TG 18:0_17:1_18:1

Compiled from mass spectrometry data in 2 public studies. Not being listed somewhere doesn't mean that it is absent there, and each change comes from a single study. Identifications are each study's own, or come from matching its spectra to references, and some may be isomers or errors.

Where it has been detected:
HCT116 spheroids (Homo sapiens)  1 study
HT-29 spheroids (Homo sapiens)  1 study
small intestine (Mus musculus)  1 study
testis (Mus musculus)  1 study